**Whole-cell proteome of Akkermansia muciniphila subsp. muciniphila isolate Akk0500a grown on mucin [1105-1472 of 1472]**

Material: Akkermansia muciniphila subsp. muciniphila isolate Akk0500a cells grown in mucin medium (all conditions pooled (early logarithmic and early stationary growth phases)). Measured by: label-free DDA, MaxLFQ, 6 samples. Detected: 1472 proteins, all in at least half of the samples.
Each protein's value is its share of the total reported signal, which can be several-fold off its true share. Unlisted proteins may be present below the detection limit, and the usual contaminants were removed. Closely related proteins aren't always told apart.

1105. Amuc_1617, Na+/H+ antiporter  73 ppm
1106. Amuc_0481, Lipoprotein  73 ppm
1107. Amuc_0495, Uncharacterized protein  73 ppm
1108. Amuc_2172, GCN5-related N-acetyltransferase  72 ppm
1109. Amuc_1452, UvrABC system protein A  72 ppm
1110. Amuc_0134, Peptidase M28  72 ppm
1111. Amuc_1657, Carboxynorspermidine/carboxyspermidine decarboxylase  72 ppm
1112. Amuc_0677, Uncharacterized protein  72 ppm
1113. Amuc_2088, Glycosyl transferase group 1  72 ppm
1114. proC, Pyrroline-5-carboxylate reductase  72 ppm
1115. Amuc_1960, PA14 domain protein  72 ppm, found in 3 of 6
1116. Amuc_1526, Lipoate-protein ligase A-like protein  71 ppm
1117. Amuc_1710, ATP-dependent DNA helicase RecQ  71 ppm
1118. Amuc_0683, DNA 3'-5' helicase  71 ppm
1119. Amuc_0542, Siroheme decarboxylase  71 ppm
1120. Amuc_0944, Glycosyltransferase  71 ppm
1121. kdpB, Potassium-transporting ATPase ATP-binding subunit  70 ppm
1122. Amuc_1216, Oxidoreductase domain protein  70 ppm
1123. Amuc_1989, LamG domain-containing protein  69 ppm
1124. Amuc_0157, ABC transporter related  69 ppm
1125. Amuc_1226, Endonuclease/exonuclease/phosphatase domain-containing protein  69 ppm
1126. Amuc_0253, Peptidase M23  69 ppm
1127. Amuc_0917, Peptidase U32  69 ppm
1128. Amuc_0964, Uncharacterized protein  69 ppm
1129. tmk, Thymidylate kinase  69 ppm
1130. Amuc_1023, TPM domain-containing protein  68 ppm
1131. Amuc_0442, Glycosyl transferase group 1  68 ppm
1132. Amuc_0792, Radical SAM domain protein  68 ppm
1133. Amuc_0687, Outer membrane autotransporter barrel domain protein  68 ppm
1134. Amuc_0943, Glycosyl transferase family 2  68 ppm
1135. rnhB, Ribonuclease HII  67 ppm, found in 4 of 6
1136. Amuc_1619, Ribosomal L11 methyltransferase  67 ppm
1137. Amuc_1757, Phosphotransferase system, phosphocarrier protein HPr  67 ppm
1138. Amuc_0570, Uncharacterized protein  67 ppm
1139. Amuc_0353, Uncharacterized protein  67 ppm
1140. Amuc_1386, Dihydropteroate synthase  67 ppm
1141. dnaG, DNA primase  67 ppm
1142. Amuc_1273, Uncharacterized protein  66 ppm
1143. Amuc_0105, RND efflux system, outer membrane lipoprotein, NodT family  66 ppm, found in 5 of 6
1144. Amuc_0115, DUF4125 family protein  66 ppm
1145. Amuc_1547, exo-alpha-sialidase  65 ppm
1146. Amuc_1764, YqgE/AlgH family protein  64 ppm
1147. Amuc_0997, Lipoprotein  64 ppm
1148. Amuc_0320, Oligopeptide/dipeptide ABC transporter, ATPase subunit  64 ppm, found in 5 of 6
1149. Amuc_1491, Glutamyl-tRNA synthetase class Ic  64 ppm
1150. Amuc_1810, Transcriptional regulator, MerR family  64 ppm
1151. mutL, DNA mismatch repair protein MutL  64 ppm
1152. Amuc_1521, site-specific DNA-methyltransferase (adenine-specific)  63 ppm, found in 3 of 6
1153. Amuc_0555, HlyC/CorC family transporter  63 ppm
1154. Amuc_0001, GDP-mannose pyrophosphatase  63 ppm
1155. Amuc_0359, HlyD family efflux transporter periplasmic adaptor subunit  63 ppm
1156. Amuc_1666, Beta-galactosidase  63 ppm
1157. Amuc_1170, ATPase associated with various cellular activities AAA_3  63 ppm
1158. uvrB, UvrABC system protein B  63 ppm
1159. kdpC, Potassium-transporting ATPase KdpC subunit  63 ppm
1160. recR, Recombination protein RecR  62 ppm
1161. Amuc_0188, Esterase/lipase-like protein  62 ppm
1162. Amuc_0337, Prephenate dehydrogenase  62 ppm
1163. Amuc_2052, Lipid-A-disaccharide synthase  62 ppm
1164. Amuc_0740, phosphoglycolate phosphatase  62 ppm
1165. Amuc_0973, Monogalactosyldiacylglycerol synthase  62 ppm
1166. Amuc_0373, GCN5-related N-acetyltransferase  61 ppm
1167. ruvC, Crossover junction endodeoxyribonuclease RuvC  61 ppm
1168. Amuc_0220, Transporter, hydrophobe/amphiphile efflux-1 (HAE1) family  61 ppm
1169. rpmH, Large ribosomal subunit protein bL34  61 ppm
1170. Amuc_0224, Uncharacterized protein  60 ppm
1171. Amuc_0145, 4-phytase  60 ppm
1172. Amuc_0762, Fucosyltransferase C-terminal domain-containing protein  60 ppm
1173. Amuc_1684, TonB-dependent receptor  60 ppm
1174. Amuc_1067, Transcriptional regulator, ArsR family  60 ppm
1175. Amuc_0463, Phosphopantothenoylcysteine decarboxylase  60 ppm
1176. Amuc_1497, Phage major capsid protein  59 ppm
1177. Amuc_2018, Beta-hexosaminidase Amuc_2018  59 ppm
1178. Amuc_0828, Two component transcriptional regulator, winged helix family  59 ppm
1179. Amuc_0813, Riboflavin biosynthesis protein RibD  58 ppm
1180. Amuc_0377, Transcriptional regulator, TetR family  58 ppm
1181. Amuc_0960, Putative rRNA methylase  58 ppm
1182. Amuc_1561, DNA 3'-5' helicase  58 ppm
1183. Amuc_0231, DUF3829 domain-containing protein  58 ppm
1184. Amuc_0735, YD repeat protein  58 ppm
1185. Amuc_0228, site-specific DNA-methyltransferase (adenine-specific)  58 ppm
1186. Amuc_1549, Cof-like hydrolase  57 ppm
1187. Amuc_0084, PA14 domain-containing protein  57 ppm, found in 5 of 6
1188. Amuc_0051, Single-stranded-DNA-specific exonuclease RecJ  57 ppm
1189. Amuc_1605, Proton-translocating NADH-quinone oxidoreductase, chain M  57 ppm
1190. Amuc_0668, Uncharacterized protein  57 ppm
1191. Amuc_1807, Aldo/keto reductase  57 ppm, found in 5 of 6
1192. Amuc_1746, LicD family protein  57 ppm
1193. Amuc_1016, DUF3820 family protein  57 ppm
1194. Amuc_0993, Sulfatase-modifying factor enzyme-like domain-containing protein  56 ppm
1195. Amuc_1939, Efflux transporter, RND family, MFP subunit  56 ppm
1196. Amuc_1727, histidine kinase  56 ppm
1197. Amuc_0208, Glucose-1-phosphate thymidylyltransferase  56 ppm
1198. Amuc_1123, Terpene cyclase/mutase family protein  56 ppm, found in 5 of 6
1199. Amuc_0469, GCN5-related N-acetyltransferase  56 ppm
1200. Amuc_0879, Glycosyl transferase, WecB/TagA/CpsF family  56 ppm
1201. Amuc_0418, Ankyrin  56 ppm
1202. Amuc_0890, Transporter, hydrophobe/amphiphile efflux-1 (HAE1) family  56 ppm, found in 5 of 6
1203. Amuc_0413, D,D-heptose 1,7-bisphosphate phosphatase  55 ppm
1204. Amuc_1649, Beta-phosphoglucomutase family hydrolase  55 ppm
1205. Amuc_1743, Uncharacterized protein  55 ppm
1206. Amuc_0427, Replicative DNA helicase  55 ppm
1207. Amuc_0156, ABC transporter related  55 ppm
1208. Amuc_1685, Extracellular solute-binding protein family 5  55 ppm
1209. Amuc_1518, Endonuclease/exonuclease/phosphatase  55 ppm
1210. Amuc_1437, CBM6 domain-containing protein  55 ppm
1211. nfo, Probable endonuclease 4  55 ppm
1212. Amuc_1086, Uncharacterized protein  54 ppm
1213. Amuc_1566, Iron-containing alcohol dehydrogenase  54 ppm
1214. Amuc_0715, Uncharacterized protein  54 ppm
1215. Amuc_0882, Late embryogenesis abundant protein  54 ppm
1216. Amuc_1311, Metallothionein  54 ppm
1217. Amuc_1919, Nucleotidyl transferase  54 ppm
1218. Amuc_0310, Thioesterase superfamily protein  54 ppm
1219. Amuc_1892, Glycosyl transferase family 2  53 ppm
1220. Amuc_1865, MotA/TolQ/ExbB proton channel  53 ppm
1221. Amuc_0137, SLA1 homology domain-containing protein  53 ppm
1222. Amuc_1993, Uncharacterized protein  53 ppm
1223. Amuc_2164, chitinase  52 ppm
1224. cas1, CRISPR-associated endonuclease Cas1  52 ppm, found in 5 of 6
1225. Amuc_2085, Glycosyltransferase family 1 protein  52 ppm
1226. Amuc_0966, L,D-TPase catalytic domain-containing protein  52 ppm
1227. Amuc_1987, Squalene-hopene cyclase-like protein  52 ppm
1228. Amuc_0662, Polypeptide-transport-associated domain protein FtsQ-type  52 ppm
1229. Amuc_0007, GTP cyclohydrolase 1 type 2 homolog  52 ppm
1230. Amuc_2120, DUF58 domain-containing protein  51 ppm
1231. Amuc_1391, Abhydrolase family protein  51 ppm
1232. Amuc_1945, Uncharacterized protein  51 ppm
1233. Amuc_0352, Uncharacterized protein  50 ppm
1234. Amuc_2123, Zinc finger/thioredoxin putative domain-containing protein  50 ppm
1235. ispE, 4-diphosphocytidyl-2-C-methyl-D-erythritol kinase  49 ppm
1236. Amuc_1744, Tetratricopeptide repeat protein  48 ppm
1237. nth, Endonuclease III  48 ppm
1238. Amuc_0384, Acetyltransferase  48 ppm, found in 5 of 6
1239. Amuc_1322, Sodium:neurotransmitter symporter  48 ppm, found in 3 of 6
1240. Amuc_0748, Riboflavin biosynthesis protein  47 ppm
1241. Amuc_2109, beta-N-acetylhexosaminidase  47 ppm
1242. Amuc_0333, Chloramphenicol acetyltransferase  47 ppm
1243. bioA, Adenosylmethionine-8-amino-7-oxononanoate aminotransferase  47 ppm
1244. Amuc_0827, histidine kinase  47 ppm, found in 5 of 6
1245. Amuc_1333, PEP-CTERM protein-sorting domain-containing protein  47 ppm
1246. lpxK, Tetraacyldisaccharide 4'-kinase  47 ppm
1247. Amuc_1699, Aminoglycoside phosphotransferase  47 ppm
1248. Amuc_0858, histidine kinase  46 ppm
1249. Amuc_2075, Uncharacterized protein  46 ppm
1250. Amuc_0613, Uracil-DNA glycosylase superfamily  46 ppm
1251. Amuc_2151, SAM-dependent methyltransferase  46 ppm
1252. Amuc_1214, Molybdopterin oxidoreductase, iron-sulfur binding subunit  46 ppm
1253. Amuc_1439, Organic solvent tolerance protein OstA-like protein  45 ppm
1254. Amuc_0801, Cupin 2 conserved barrel domain protein  45 ppm
1255. smpB, SsrA-binding protein  45 ppm
1256. Amuc_0073, UBA/THIF-type NAD/FAD binding protein  44 ppm
1257. Amuc_0312, Two component, sigma54 specific, transcriptional regulator, Fis family  44 ppm
1258. Amuc_0614, Peptidase C51 domain-containing protein  44 ppm
1259. Amuc_0770, Nitroreductase  44 ppm
1260. Amuc_1530, Uncharacterized protein  44 ppm
1261. Amuc_1898, CvpA family protein  44 ppm
1262. Amuc_0767, BFN domain-containing protein  44 ppm
1263. Amuc_0088, O-antigen ligase-related domain-containing protein  43 ppm
1264. Amuc_1179, ABC transporter related  43 ppm
1265. Amuc_1511, Alpha/beta hydrolase  43 ppm
1266. Amuc_1239, Biopolymer transport protein ExbD/TolR  43 ppm
1267. Amuc_1292, Endoribonuclease L-PSP  43 ppm, found in 5 of 6
1268. Amuc_0098, Fmu (Sun) domain protein  43 ppm
1269. Amuc_1105, DUF3313 domain-containing protein  43 ppm, found in 5 of 6
1270. Amuc_0408, ABC transporter related  43 ppm
1271. Amuc_0584, Outer membrane autotransporter barrel domain protein  43 ppm
1272. ybeY, Endoribonuclease YbeY  43 ppm
1273. Amuc_1088, Ferrous iron transport protein B  42 ppm
1274. Amuc_0918, Dihydrofolate synthase/folylpolyglutamate synthase  42 ppm
1275. Amuc_0786, FAD dependent oxidoreductase  42 ppm
1276. Amuc_2050, Transposase IS200-like domain-containing protein  42 ppm
1277. Amuc_1794, Peptidase S24 and S26 domain protein  42 ppm
1278. Amuc_0100, 8-oxo-dGTP diphosphatase  42 ppm
1279. Amuc_1701, Transcriptional regulator, MarR family  42 ppm
1280. Amuc_0199, TIGR03790 family protein  42 ppm
1281. Amuc_1595, ExsB family protein  42 ppm
1282. ruvA, Holliday junction branch migration complex subunit RuvA  42 ppm
1283. Amuc_1871, Chorismate binding-like protein  42 ppm
1284. Amuc_0711, Sodium/hydrogen exchanger  41 ppm
1285. Amuc_0363, Short-chain dehydrogenase/reductase SDR  41 ppm
1286. Amuc_1064, Major facilitator superfamily MFS_1  41 ppm
1287. Amuc_1842, RNA polymerase, sigma-24 subunit, ECF subfamily  41 ppm
1288. Amuc_1169, Uncharacterized protein  41 ppm
1289. Amuc_1451, Ig protease IdeS domain-containing protein  41 ppm, found in 3 of 6
1290. Amuc_0354, TolC family protein  40 ppm
1291. Amuc_1061, Outer membrane protein-like protein  40 ppm
1292. Amuc_2056, Rubrerythrin diiron-binding domain-containing protein  40 ppm
1293. Amuc_0248, Nitroreductase  40 ppm, found in 5 of 6
1294. Amuc_2028, Transcriptional regulator, MarR family  40 ppm
1295. Amuc_0181, RDD domain containing protein  40 ppm
1296. Amuc_0318, Permease YjgP/YjgQ family protein  40 ppm
1297. mscL, Large-conductance mechanosensitive channel  39 ppm, found in 5 of 6
1298. Amuc_2089, Glycosyl transferase group 1  39 ppm
1299. xseA, Exodeoxyribonuclease 7 large subunit  39 ppm
1300. Amuc_0503, SprT-like domain-containing protein  39 ppm
1301. Amuc_1400, Hydrogenase assembly chaperone hypC/hupF  39 ppm
1302. Amuc_0227, Alginate export domain-containing protein  39 ppm
1303. Amuc_1870, Alpha-glucosidase  39 ppm
1304. Amuc_1787, Uncharacterized protein  38 ppm
1305. Amuc_1908, Uncharacterized protein  38 ppm
1306. Amuc_0752, Metallophosphoesterase  38 ppm, found in 5 of 6
1307. Amuc_0104, FtsX-like permease family protein  38 ppm
1308. Amuc_0379, Cytochrome C family protein  38 ppm
1309. Amuc_1393, 8-amino-7-oxononanoate synthase  38 ppm
1310. Amuc_0901, Uncharacterized protein  38 ppm, found in 5 of 6
1311. Amuc_0787, Rhomboid family protein  38 ppm
1312. tadA, tRNA-specific adenosine deaminase  38 ppm
1313. Amuc_1478, Uncharacterized protein  38 ppm, found in 4 of 6
1314. Amuc_2161, Acyl-CoA synthetase (AMP-forming)/AMP-acid ligase II-like protein  37 ppm
1315. Amuc_0035, Uncharacterized protein  37 ppm
1316. Amuc_1762, Miro domain protein  37 ppm
1317. Amuc_0280, Ribonuclease  37 ppm
1318. Amuc_0285, TonB C-terminal domain-containing protein  36 ppm
1319. Amuc_0089, DUF488 domain-containing protein  36 ppm
1320. Amuc_1587, tRNA-dihydrouridine synthase  36 ppm
1321. Amuc_0103, ABC transporter related  36 ppm
1322. Amuc_0638, Glycosyl transferase group 1  36 ppm
1323. Amuc_0069, NAD-dependent epimerase/dehydratase  36 ppm
1324. Amuc_1017, AB hydrolase-1 domain-containing protein  36 ppm
1325. Amuc_0657, Peptidoglycan-binding LysM  35 ppm, found in 5 of 6
1326. Amuc_0908, Peptidase M60 domain-containing protein  35 ppm
1327. Amuc_0939, Glycosyl transferase family 8  35 ppm
1328. cobQ, Cobyric acid synthase  34 ppm, found in 4 of 6
1329. Amuc_1450, Sel1 domain protein repeat-containing protein  34 ppm, found in 4 of 6
1330. Amuc_0550, 3D domain protein  34 ppm, found in 3 of 6
1331. queE, 7-carboxy-7-deazaguanine synthase  34 ppm
1332. Amuc_0941, Glycosyl transferase family 2  33 ppm
1333. Amuc_1244, N-acetylmuramoyl-L-alanine amidase  33 ppm, found in 3 of 6
1334. Amuc_0706, Chromosome partition protein Smc  33 ppm, found in 4 of 6
1335. Amuc_1824, DUF1573 domain-containing protein  33 ppm
1336. Amuc_1834, Uncharacterized protein  33 ppm, found in 4 of 6
1337. Amuc_1362, Type II toxin-antitoxin system HicA family toxin  33 ppm
1338. Amuc_0794, Exosortase system-associated protein, TIGR04073 family  32 ppm, found in 5 of 6
1339. Amuc_1917, PfkB domain protein  32 ppm
1340. Amuc_1329, peptide-methionine (R)-S-oxide reductase  32 ppm, found in 4 of 6
1341. Amuc_1075, ATP-dependent DNA helicase RecQ  32 ppm
1342. Amuc_0482, Hydrolase of the alpha/beta superfamily  32 ppm
1343. Amuc_0551, Type-4 uracil-DNA glycosylase  31 ppm
1344. Amuc_0274, Putative signal transduction protein with EFhand domain  31 ppm
1345. Amuc_0962, 4Fe-4S ferredoxin iron-sulfur binding domain protein  31 ppm
1346. Amuc_1749, Aminotransferase  31 ppm
1347. Amuc_1024, TPM domain-containing protein  31 ppm
1348. Amuc_1986, Secreted protein  31 ppm
1349. Amuc_2067, Thioredoxin family protein  31 ppm
1350. Amuc_1382, Secretion protein HlyD family protein  31 ppm
1351. Amuc_0777, Uncharacterized oxidoreductase YghA  31 ppm
1352. Amuc_1548, Ankyrin  31 ppm
1353. Amuc_2082, Glycosyl transferase group 1  31 ppm, found in 4 of 6
1354. Amuc_1162, Threonine aldolase  30 ppm
1355. Amuc_1905, site-specific DNA-methyltransferase (adenine-specific)  30 ppm
1356. Amuc_0883, YtxH domain-containing protein  29 ppm
1357. hppA, Putative K(+)-stimulated pyrophosphate-energized sodium pump  29 ppm
1358. Amuc_0518, Uncharacterized protein  29 ppm, found in 4 of 6
1359. Amuc_1071, Uncharacterized protein  29 ppm, found in 5 of 6
1360. Amuc_1542, Pyruvate formate-lyase-activating enzyme  28 ppm
1361. hemA, Glutamyl-tRNA reductase  28 ppm
1362. Amuc_1956, Cys-tRNA(Pro)/Cys-tRNA(Cys) deacylase  28 ppm
1363. Amuc_0586, dTTP/UTP pyrophosphatase  28 ppm
1364. Amuc_0256, 2-amino-4-hydroxy-6-hydroxymethyldihydropteridine pyrophosphokinase  28 ppm, found in 5 of 6
1365. Amuc_0855, Alpha-galactosidase  27 ppm
1366. Amuc_1620, Outer membrane autotransporter barrel domain protein  27 ppm, found in 5 of 6
1367. Amuc_1089, FeoA family protein  27 ppm
1368. Amuc_1766, Glycosyl transferase family 2  27 ppm, found in 4 of 6
1369. Amuc_1316, Transcriptional regulator, MarR family  27 ppm
1370. Amuc_0500, GCN5-related N-acetyltransferase  27 ppm
1371. Amuc_1698, CHASE2 domain-containing protein  26 ppm, found in 5 of 6
1372. Amuc_0672, ABC transporter related  26 ppm, found in 4 of 6
1373. Amuc_0173, Uncharacterized protein  26 ppm
1374. Amuc_2080, Sugar transferase  25 ppm
1375. pth, Peptidyl-tRNA hydrolase  25 ppm
1376. Amuc_2084, Glycosyl transferase group 1  25 ppm
1377. thiL, Thiamine-monophosphate kinase  25 ppm
1378. Amuc_1915, site-specific DNA-methyltransferase (adenine-specific)  25 ppm
1379. Amuc_0154, Peptidoglycan endopeptidase  25 ppm, found in 5 of 6
1380. Amuc_0810, 2-alkenal reductase  25 ppm
1381. Amuc_0250, Uncharacterized protein  25 ppm
1382. Amuc_0782, ParB domain protein nuclease  24 ppm
1383. Amuc_0045, Uncharacterized protein  24 ppm
1384. Amuc_2087, Alpha-1,2-fucosyltransferase  24 ppm
1385. acpS, Holo-[acyl-carrier-protein] synthase  24 ppm
1386. Amuc_0842, Zinc finger SWIM domain protein  24 ppm
1387. Amuc_1742, Methyltransferase type 11  24 ppm, found in 5 of 6
1388. Amuc_1446, Putative glutamine transport system permease protein GlnP  23 ppm, found in 5 of 6
1389. Amuc_1811, YhcH/YjgK/YiaL family protein  23 ppm, found in 5 of 6
1390. Amuc_0757, Glycosyl transferase family 2  23 ppm
1391. Amuc_2135, NlpC/P60 domain-containing protein  23 ppm, found in 5 of 6
1392. Amuc_1324, Translation initiation factor IF-1  23 ppm
1393. Amuc_0909, 3'-phosphate/5'-hydroxy nucleic acid ligase  23 ppm
1394. Amuc_2114, Uncharacterized protein  23 ppm
1395. Amuc_2098, Acyltransferase 3  22 ppm
1396. Amuc_1030, Cupin 2 conserved barrel domain protein  22 ppm
1397. Amuc_0432, GCN5-related N-acetyltransferase  21 ppm
1398. dtd, D-aminoacyl-tRNA deacylase  21 ppm
1399. Amuc_1914, Restriction modification system DNA specificity domain  21 ppm
1400. Amuc_0949, Peptidyl-prolyl cis-trans isomerase  21 ppm
1401. Amuc_1193, Isoprenyl transferase  21 ppm
1402. Amuc_1007, Transcriptional regulator, AraC family  20 ppm
1403. Amuc_0519, Esterase/lipase-like protein  20 ppm
1404. Amuc_1847, Deoxyguanosinetriphosphate triphosphohydrolase  20 ppm, found in 4 of 6
1405. Amuc_0940, SGNH/GDSL hydrolase family protein  20 ppm
1406. Amuc_1287, LUD domain-containing protein  20 ppm, found in 4 of 6
1407. Amuc_1546, Lipolytic protein G-D-S-L family  20 ppm
1408. Amuc_1784, Translation initiation factor 2  20 ppm
1409. Amuc_1798, cysteine-S-conjugate beta-lyase  19 ppm
1410. Amuc_0876, Heavy metal translocating P-type ATPase  19 ppm
1411. Amuc_1913, Type I restriction enzyme endonuclease subunit  18 ppm, found in 3 of 6
1412. Amuc_1077, Glycosyl transferase group 1  18 ppm
1413. truA, tRNA pseudouridine synthase A  18 ppm
1414. Amuc_1696, ErfK/YbiS/YcfS/YnhG family protein  17 ppm, found in 3 of 6
1415. Amuc_1453, Polymer-forming cytoskeletal protein  17 ppm
1416. Amuc_0099, Phosphodiesterase, MJ0936 family  17 ppm
1417. tilS, tRNA(Ile)-lysidine synthase  17 ppm
1418. Amuc_1668, Replication-associated recombination protein A  17 ppm
1419. Amuc_1224, TonB C-terminal domain-containing protein  17 ppm, found in 3 of 6
1420. Amuc_2142, SecDF P1 head subdomain domain-containing protein  17 ppm
1421. Amuc_0349, NERD domain-containing protein  17 ppm
1422. Amuc_1864, TonB family protein  17 ppm, found in 5 of 6
1423. Amuc_0385, ErfK/YbiS/YcfS/YnhG family protein  16 ppm, found in 3 of 6
1424. Amuc_0942, Glycosyl transferase family 11  15 ppm
1425. Amuc_0814, Transferase hexapeptide repeat containing protein  15 ppm
1426. Amuc_0881, C_GCAxxG_C_C family protein  15 ppm, found in 5 of 6
1427. Amuc_1256, Ribonuclease P protein component  15 ppm, found in 5 of 6
1428. Amuc_2097, Nitroreductase  15 ppm
1429. Amuc_1801, Peptidase S15  15 ppm
1430. Amuc_0146, Alpha-L-fucosidase  15 ppm, found in 4 of 6
1431. Amuc_0499, Glycosyl transferase family 2  14 ppm
1432. Amuc_1799, Uncharacterized Fe-S center protein, putative ferredoxin  14 ppm
1433. Amuc_1237, Excinuclease ABC C subunit domain protein  14 ppm
1434. Amuc_0696, Terpene cyclase/mutase family protein  14 ppm, found in 3 of 6
1435. Amuc_1445, ABC transporter related  13 ppm
1436. Amuc_1522, Type III restriction protein res subunit  13 ppm, found in 3 of 6
1437. Amuc_0852, Thioredoxin family protein  12 ppm, found in 4 of 6
1438. nadD, Probable nicotinate-nucleotide adenylyltransferase  12 ppm, found in 3 of 6
1439. Amuc_1404, Sel1 domain protein repeat-containing protein  11 ppm, found in 4 of 6
1440. Amuc_0903, N-acetylmuramoyl-L-alanine amidase  11 ppm, found in 3 of 6
1441. Amuc_1855, Binding-protein-dependent transport systems inner membrane component  11 ppm, found in 3 of 6
1442. Amuc_1564, Type II site-specific deoxyribonuclease  11 ppm, found in 3 of 6
1443. Amuc_0158, CN hydrolase domain-containing protein  11 ppm, found in 5 of 6
1444. Amuc_1723, Outer membrane autotransporter barrel domain protein  10 ppm, found in 3 of 6
1445. Amuc_0021, RNA polymerase, sigma 54 subunit, RpoN  10 ppm, found in 4 of 6
1446. Amuc_0734, Uncharacterized protein  10 ppm, found in 3 of 6
1447. Amuc_1687, Outer membrane protein beta-barrel domain-containing protein  9.9 ppm
1448. Amuc_0365, Squalene/phytoene synthase  9.9 ppm
1449. Amuc_1011, DUF2589 domain-containing protein  9.1 ppm, found in 4 of 6
1450. Amuc_1124, Terpene cyclase/mutase family protein  8.8 ppm, found in 3 of 6
1451. Amuc_1928, Periplasmic binding protein  8.8 ppm, found in 3 of 6
1452. Amuc_0922, Metallophosphoesterase  8.6 ppm, found in 4 of 6
1453. Amuc_0358, ABC transporter related  8.6 ppm, found in 3 of 6
1454. Amuc_1121, DUF2851 family protein  8.4 ppm, found in 5 of 6
1455. Amuc_1954, Glutamine amidotransferase class-I  8.2 ppm, found in 3 of 6
1456. Amuc_1260, Glycoside hydrolase family 37  7.8 ppm, found in 3 of 6
1457. Amuc_1231, DNA repair protein RadC  7.7 ppm, found in 3 of 6
1458. Amuc_1765, ErfK/YbiS/YcfS/YnhG family protein  7.6 ppm, found in 3 of 6
1459. Amuc_0443, DNA protecting protein DprA  7.5 ppm
1460. Amuc_0754, Glycosyl transferase family 2  7.5 ppm
1461. Amuc_0710, Cation diffusion facilitator family transporter  6.1 ppm, found in 5 of 6
1462. Amuc_0766, Citrate transporter  5.6 ppm, found in 3 of 6
1463. recF, DNA replication and repair protein RecF  5.2 ppm
1464. Amuc_2170, Uncharacterized protein  5 ppm, found in 3 of 6
1465. Amuc_1198, Cobalt ABC transporter, ATPase subunit  4.6 ppm, found in 3 of 6
1466. Amuc_1145, Tlde1 domain-containing protein  4.4 ppm, found in 3 of 6
1467. Amuc_1827, Pirin domain protein  4.2 ppm, found in 4 of 6
1468. Amuc_2023, Uncharacterized protein  3.5 ppm
1469. Amuc_1469, Methanolan biosynthesis EpsI domain-containing protein  3.3 ppm, found in 5 of 6
1470. Amuc_1809, NAD(P)H dehydrogenase (Quinone)  3.1 ppm, found in 3 of 6
1471. Amuc_0282, Uncharacterized protein  2.9 ppm, found in 5 of 6
1472. mraY, Phospho-N-acetylmuramoyl-pentapeptide-transferase  1.5 ppm